Metabolites in fasted mouse liver with intact Per1 (HILIC positive mode)

Livers came from Per1fl/fl control mice fasted for 16 hours, which keep the circadian gene Period 1 in hepatocytes. Before the liver was collected, the mice received a two-hour intravenous infusion of uniformly 13C-labelled glucose through a jugular catheter. A targeted set of polar metabolites was measured by hydrophilic-interaction chromatography with positive-mode mass spectrometry.

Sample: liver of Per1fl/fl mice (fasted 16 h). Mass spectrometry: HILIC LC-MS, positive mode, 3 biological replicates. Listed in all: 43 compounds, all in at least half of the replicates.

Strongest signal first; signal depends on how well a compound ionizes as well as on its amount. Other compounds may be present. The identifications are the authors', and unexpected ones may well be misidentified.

| rank | name |
| --- | --- |
| 1 | Creatine |
| 2 | Carnitine |
| 3 | CAR 2:0 |
| 4 | Glutamine |
| 5 | Proline |
| 6 | Adenosine |
| 7 | Valine |
| 8 | Isoleucine |
| 9 | Pyroglutamic acid |
| 10 | Leucine |
| 11 | Phenylalanine |
| 12 | AMP |
| 13 | Histidine |
| 14 | Glutamic acid |
| 15 | Threonine |
| 16 | Methionine |
| 17 | Adenine |
| 18 | Tyrosine |
| 19 | Citrulline |
| 20 | S-Adenosylhomocysteine |
| 21 | Tryptophan |
| 22 | Serine |
| 23 | Cytidine |
| 24 | UMP |
| 25 | Dimethylarginine |
| 26 | NAD+ |
| 27 | Alanine |
| 28 | Guanosine |
| 29 | N-Acetyllysine |
| 30 | ADP |
| 31 | Asparagine |
| 32 | Lysine |
| 33 | S-Adenosylmethionine |
| 34 | Ornithine |
| 35 | 3-Indoleacrylic acid |
| 36 | Phosphocreatine |
| 37 | FAD |
| 38 | Choline |
| 39 | Methylguanine |
| 40 | Hypoxanthine |
| 41 | UDP |
| 42 | CDP-choline |
| 43 | ATP |

Creatine, free carnitine, acetylcarnitine (CAR 2:0) and glutamine give the strongest signals, followed by proline, adenosine and the branched-chain amino acids. Signal depends on how well each compound ionizes, so ranks are not concentrations. Labile nucleotides such as ATP sit near the bottom, which may partly reflect breakdown between death and freezing.